== Plasmodium falciparum PF3D7_0503300 (Serine/arginine-rich splicing factor 12) ==

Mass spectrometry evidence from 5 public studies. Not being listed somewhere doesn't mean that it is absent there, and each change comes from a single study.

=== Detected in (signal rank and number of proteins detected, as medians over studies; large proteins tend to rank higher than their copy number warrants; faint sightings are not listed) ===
- gametocytes — #190 of 4300 (1 study)
- asexual blood stage (Plasmodium falciparum with Homo sapiens) — #320 of 5900 (1 study)
- cultured cells — #440 of 3800 (2 studies, 270 to 610)
- cultured cells (Plasmodium falciparum with Homo sapiens) — #440 of 2500 (1 study)
- stage V gametocytes — #770 of 2300 (1 study)